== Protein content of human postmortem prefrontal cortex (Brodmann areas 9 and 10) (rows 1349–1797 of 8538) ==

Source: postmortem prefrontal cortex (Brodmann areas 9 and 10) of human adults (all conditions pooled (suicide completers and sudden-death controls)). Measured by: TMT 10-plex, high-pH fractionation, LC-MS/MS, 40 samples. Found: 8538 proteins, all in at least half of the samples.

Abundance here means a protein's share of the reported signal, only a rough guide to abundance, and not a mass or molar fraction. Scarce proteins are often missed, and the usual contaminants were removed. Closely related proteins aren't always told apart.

Rank	Gene	Share (%)
1349	STXBP3	0.017
1350	RPS6KA2	0.017
1351	APOL2	0.017
1352	ITSN2	0.017
1353	SARS2	0.017
1354	ARHGAP39	0.017
1355	AKT3	0.017
1356	PSMC6	0.017
1357	NSFL1C	0.017
1358	AQP4	0.017
1359	FABP5	0.017
1360	GSTO1	0.017
1361	DDX5	0.017
1362	PIK3R1	0.017
1363	PITPNB	0.017
1364	F5H5P2	0.017
1365	PFN2	0.017
1366	RB1CC1	0.017
1367	TBC1D24	0.017
1368	HPCAL4	0.017
1369	ICA1	0.017
1370	CAMSAP1	0.016
1371	GGCT	0.016
1372	FABP7	0.016
1373	SCARB2	0.016
1374	FDPS	0.016
1375	NAMPT	0.016
1376	TENM4	0.016
1377	PPFIA4	0.016
1378	FGG	0.016
1379	ISCU	0.016
1380	NUCKS1	0.016
1381	PDE1B	0.016
1382	USP15	0.016
1383	PDCD5	0.016
1384	SCFD1	0.016
1385	LRPAP1	0.016
1386	GRIN2B	0.016
1387	RPL8	0.016
1388	TSFM	0.016
1389	MAP2K4	0.016
1390	PIP4K2C	0.016
1391	TSC2	0.016
1392	APOD	0.016
1393	EHD1	0.016
1394	CCDC91	0.016
1395	CLPB	0.016
1396	RALGAPA1	0.016
1397	SNX4	0.016
1398	LASP1	0.016
1399	PSMD14	0.016
1400	VPS4A	0.016
1401	PRKRA	0.016
1402	CHMP2B	0.016
1403	PDAP1	0.016
1404	ESD	0.016
1405	PRNP	0.016
1406	EIF3L	0.016
1407	DNAJC19	0.016
1408	LLGL1	0.016
1409	PPM1H	0.016
1410	KLC2	0.016
1411	SGTB	0.016
1412	VPS11	0.016
1413	CPT2	0.016
1414	CRKL	0.016
1415	NLN	0.016
1416	DCTN3	0.016
1417	ADSS2	0.016
1418	TXNL1	0.016
1419	DAB2IP	0.016
1420	DTD1	0.016
1421	LY6H	0.016
1422	SKIC3	0.016
1423	SF3B2	0.016
1424	PLXNB2	0.016
1425	PSMA5	0.016
1426	PBXIP1	0.016
1427	FMN2	0.016
1428	MYL6B	0.016
1429	SWAP70	0.016
1430	GSTM3	0.016
1431	TOP1	0.016
1432	INPP4A	0.016
1433	RMDN3	0.016
1434	PGRMC1	0.016
1435	DNAJB6	0.016
1436	SLC30A9	0.016
1437	OSBPL8	0.016
1438	SERPINB6	0.016
1439	PPP1CB	0.016
1440	SEC23A	0.016
1441	ARHGAP32	0.016
1442	LINGO1	0.016
1443	HMGB1	0.016
1444	DNAJC13	0.016
1445	GRM2	0.016
1446	SAFB	0.015
1447	RANBP1	0.015
1448	DMD	0.015
1449	CST3	0.015
1450	GABRB1	0.015
1451	RASGRF1	0.015
1452	ATP13A1	0.015
1453	SCN1A	0.015
1454	DDX19A	0.015
1455	MAGI1	0.015
1456	KYAT3	0.015
1457	RPN2	0.015
1458	SKIC2	0.015
1459	CAPN5	0.015
1460	HNRNPDL	0.015
1461	SRRT	0.015
1462	DPP3	0.015
1463	LRRFIP1	0.015
1464	LIN7A	0.015
1465	NDUFS4	0.015
1466	MCCC1	0.015
1467	TCOF1	0.015
1468	ARRB1	0.015
1469	GMPS	0.015
1470	VPS33B	0.015
1471	EIF2S3	0.015
1472	DIP2A	0.015
1473	TBC1D9B	0.015
1474	FHL1	0.015
1475	NTRK3	0.015
1476	SBDS	0.015
1477	FSD1L	0.015
1478	CRYZ	0.015
1479	ENDOD1	0.015
1480	HDGF	0.015
1481	RPL28	0.015
1482	COPG1	0.015
1483	DLGAP2	0.015
1484	GNA13	0.015
1485	ASRGL1	0.015
1486	EXOC5	0.015
1487	LUZP1	0.015
1488	MAP3K5	0.015
1489	PITHD1	0.015
1490	PLCL1	0.015
1491	RUVBL1	0.015
1492	ITPKA	0.015
1493	SEC31A	0.015
1494	FGA	0.015
1495	TUBA8	0.015
1496	PLCD1	0.015
1497	ACAA1	0.015
1498	G3BP2	0.015
1499	ANXA3	0.015
1500	CNOT1	0.015
1501	RABL6	0.015
1502	IGLC2	0.015
1503	RPL34	0.015
1504	RPL12	0.015
1505	CAST	0.015
1506	PCYT2	0.015
1507	ALS2	0.015
1508	SNPH	0.015
1509	LMNB1	0.015
1510	CYB5R1	0.015
1511	VPS53	0.015
1512	RPL21	0.015
1513	FAM120A	0.015
1514	RAB39B	0.015
1515	ANKS1B	0.015
1516	LRRC8A	0.015
1517	ATP6V1F	0.015
1518	APOOL	0.015
1519	ATG7	0.015
1520	NAV1	0.015
1521	EIF4G2	0.015
1522	RPL10A	0.015
1523	IVD	0.015
1524	GNPDA1	0.015
1525	CACNA1E	0.015
1526	PPT1	0.015
1527	CELF2	0.015
1528	RABGGTA	0.015
1529	PVALB	0.015
1530	APOO	0.015
1531	USP47	0.015
1532	CLINT1	0.015
1533	GCN1	0.015
1534	C2CD2L	0.015
1535	TFG	0.015
1536	NDRG4	0.015
1537	DIP2C	0.015
1538	CACNA1A	0.015
1539	TOLLIP	0.015
1540	CUL4B	0.015
1541	RPS13	0.015
1542	WFS1	0.015
1543	PRPF19	0.015
1544	KNDC1	0.015
1545	PPA1	0.015
1546	RPLP0	0.015
1547	MTPN	0.015
1548	EIF3B	0.015
1549	AIFM3	0.014
1550	DLGAP4	0.014
1551	MTARC2	0.014
1552	IGSF9B	0.014
1553	DIRAS1	0.014
1554	ASTN1	0.014
1555	VWF	0.014
1556	JAKMIP1	0.014
1557	PKP4	0.014
1558	LRRC40	0.014
1559	MAP1S	0.014
1560	RCN1	0.014
1561	RAB8B	0.014
1562	ACTR3B	0.014
1563	SRP14	0.014
1564	SMC3	0.014
1565	KRAS	0.014
1566	EIF5	0.014
1567	SNX30	0.014
1568	SGTA	0.014
1569	APP	0.014
1570	EIF2S1	0.014
1571	ATP2C1	0.014
1572	ETF1	0.014
1573	PFDN1	0.014
1574	OLFM3	0.014
1575	FGB	0.014
1576	TRAPPC8	0.014
1577	IST1	0.014
1578	GRK2	0.014
1579	SF3B1	0.014
1580	CA4	0.014
1581	GCDH	0.014
1582	ARFGAP2	0.014
1583	ITGB1	0.014
1584	COPS5	0.014
1585	SPATA20	0.014
1586	TOMM20	0.014
1587	RANGAP1	0.014
1588	PRKAA1	0.014
1589	PABPC4	0.014
1590	MTDH	0.014
1591	SRPK2	0.014
1592	MAT2B	0.014
1593	SRP68	0.014
1594	MLF2	0.014
1595	UFL1	0.014
1596	PAK2	0.014
1597	RPL26	0.014
1598	EIF3H	0.014
1599	CRTAC1	0.014
1600	LANCL1	0.014
1601	ZZEF1	0.014
1602	CSTB	0.014
1603	RAD50	0.014
1604	CACNA2D2	0.014
1605	ACAD8	0.014
1606	SLMAP	0.014
1607	TSC1	0.014
1608	PMPCB	0.014
1609	HIP1	0.014
1610	FAM171A1	0.014
1611	TPT1	0.014
1612	RUSF1	0.014
1613	EDF1	0.014
1614	IGHG3	0.014
1615	RPL10	0.014
1616	NEDD4L	0.014
1617	NBAS	0.014
1618	CYLD	0.014
1619	SH3PXD2A	0.014
1620	TPD52L2	0.014
1621	DTNA	0.014
1622	SYT12	0.014
1623	CRIP2	0.014
1624	FECH	0.014
1625	MTIF2	0.014
1626	PRPS1	0.014
1627	NDUFAB1	0.014
1628	HACD3	0.014
1629	CPT1A	0.014
1630	HSDL1	0.014
1631	UBE2L3	0.014
1632	MRTFB	0.014
1633	LIMCH1	0.014
1634	EIF2AK2	0.014
1635	KCTD12	0.014
1636	LZTS1	0.014
1637	NUDT3	0.014
1638	TACC1	0.014
1639	ENSA	0.014
1640	VPS18	0.014
1641	CAD	0.014
1642	PLPBP	0.014
1643	WDFY3	0.014
1644	RPTOR	0.014
1645	NECAB1	0.014
1646	RPS5	0.014
1647	EIF4B	0.014
1648	TAGLN	0.014
1649	NDUFB3	0.014
1650	MARK2	0.013
1651	DMWD	0.013
1652	SYNM	0.013
1653	ACSL3	0.013
1654	STOM	0.013
1655	DDX23	0.013
1656	PMPCA	0.013
1657	SRC	0.013
1658	RIMS2	0.013
1659	NOP56	0.013
1660	IGLL5	0.013
1661	OMG	0.013
1662	ACAT2	0.013
1663	VPS16	0.013
1664	SLC6A17	0.013
1665	HDHD2	0.013
1666	TBC1D15	0.013
1667	NECTIN1	0.013
1668	BTBD8	0.013
1669	PSD	0.013
1670	COPS7A	0.013
1671	TENM2	0.013
1672	NAP1L1	0.013
1673	HCN1	0.013
1674	MYO1C	0.013
1675	FBXO2	0.013
1676	PHKB	0.013
1677	THNSL1	0.013
1678	MRPS22	0.013
1679	ADCY2	0.013
1680	CADPS2	0.013
1681	RASAL2	0.013
1682	ASS1	0.013
1683	SMARCA2	0.013
1684	PPID	0.013
1685	ELMO2	0.013
1686	PTGES3	0.013
1687	PTK2	0.013
1688	CADM4	0.013
1689	HAPLN2	0.013
1690	SUOX	0.013
1691	ANXA4	0.013
1692	VPS52	0.013
1693	IGHG2	0.013
1694	RPA1	0.013
1695	SMS	0.013
1696	MRAS	0.013
1697	PSMB1	0.013
1698	EVI5L	0.013
1699	PRRT3	0.013
1700	EXOC3	0.013
1701	PIK3C3	0.013
1702	ROGDI	0.013
1703	ACIN1	0.013
1704	FDXR	0.013
1705	VPS45	0.013
1706	SNAP29	0.013
1707	LPHN3	0.013
1708	ANLN	0.013
1709	SCYL1	0.013
1710	KGD4	0.013
1711	UQCRQ	0.013
1712	CPNE7	0.013
1713	RPL15	0.013
1714	CTPS1	0.013
1715	STK38L	0.013
1716	EXOG	0.013
1717	MPP1	0.013
1718	TSG101	0.013
1719	CDKL5	0.013
1720	DNAJC7	0.013
1721	LHPP	0.013
1722	CHORDC1	0.013
1723	PEX5L	0.013
1724	PHPT1	0.013
1725	PPP2R5E	0.013
1726	NDUFV3	0.013
1727	MAG	0.013
1728	GNG7	0.013
1729	NDUFAF4	0.013
1730	STAM	0.013
1731	KHDRBS1	0.013
1732	ACSS1	0.013
1733	EML2	0.013
1734	RPL9	0.013
1735	USP8	0.013
1736	CD81	0.013
1737	LRP1B	0.013
1738	VAC14	0.013
1739	RPL17	0.013
1740	EVL	0.013
1741	VPS51	0.013
1742	NANS	0.013
1743	NDUFA6	0.013
1744	NPLOC4	0.013
1745	ACTR1B	0.013
1746	CHDH	0.013
1747	NID1	0.013
1748	MAGI3	0.013
1749	TAOK2	0.013
1750	GOPC	0.013
1751	HECW1	0.013
1752	GSK3B	0.013
1753	CCDC127	0.013
1754	RALY	0.013
1755	NAXE	0.013
1756	SF3A1	0.013
1757	NIPSNAP3A	0.013
1758	PTPRA	0.013
1759	TXNRD1	0.013
1760	RASA2	0.013
1761	CCAR1	0.013
1762	PTGDS	0.013
1763	TRAPPC10	0.013
1764	HNRNPA1	0.012
1765	CLUH	0.012
1766	DCXR	0.012
1767	PGLS	0.012
1768	RDH14	0.012
1769	NCK2	0.012
1770	CETN2	0.012
1771	PLEKHA1	0.012
1772	FNBP1	0.012
1773	ABCB1	0.012
1774	PRPF6	0.012
1775	NRXN2	0.012
1776	CAPN2	0.012
1777	GRPEL1	0.012
1778	TMPO	0.012
1779	TMED10	0.012
1780	LMAN1	0.012
1781	PTPRN2	0.012
1782	TMEM65	0.012
1783	APLP1	0.012
1784	CLPTM1	0.012
1785	UBA2	0.012
1786	SLC27A4	0.012
1787	DNAJC8	0.012
1788	HERC2	0.012
1789	CNTN4	0.012
1790	JAKMIP3	0.012
1791	ASPH	0.012
1792	MAP2K2	0.012
1793	GART	0.012
1794	GABRA3	0.012
1795	TFRC	0.012
1796	GAD1	0.012
1797	SNRNP70	0.012